Polar lung metabolites after ozone versus air exposure in male C57BL/6J mice on plain water

Young adult male mice that had drunk ordinary water for two weeks breathed either room air or 2 ppm ozone for three hours. Lungs were sampled 24 hours later, when ozone-induced airway injury and inflammation are well under way. Polar metabolites were profiled by HILIC LC-MS in negative ion mode.

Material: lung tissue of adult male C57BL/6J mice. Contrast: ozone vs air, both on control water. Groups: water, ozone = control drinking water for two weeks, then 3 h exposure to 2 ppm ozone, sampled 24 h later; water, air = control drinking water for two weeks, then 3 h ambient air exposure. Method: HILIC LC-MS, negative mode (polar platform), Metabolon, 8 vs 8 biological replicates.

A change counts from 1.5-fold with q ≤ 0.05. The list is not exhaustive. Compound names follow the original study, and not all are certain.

Of 94 compounds tested, 3 were higher and 4 lower in “water, ozone” than in “water, air”.

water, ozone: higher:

| Name | Fold change | Replicates agreeing |
| --- | --- | --- |
| p-Cresol sulfate | 22× | 8/8 |
| Orotic acid | 2.9× | 8/8 |
| Phosphocreatine | 2.8× | 8/8 |

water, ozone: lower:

| Molecule | Fold change | Replicates agreeing |
| --- | --- | --- |
| Xanthine | 59× | 8/8 |
| Glycerophosphoinositol (tentative) | 1.8× | 8/8 |
| Gulonic acid (tentative) | 1.7× | 8/8 |
| N-Acetylaspartic acid | 1.6× | 8/8 |

The clearest shifts are a large fall in xanthine and a large rise in p-cresol sulfate, with orotic acid and phosphocreatine also higher. p-Cresol sulfate is normally made from gut-bacterial p-cresol and carried in blood. Because ozone increases plasma leakage into the lung, some of this rise may come from the circulation.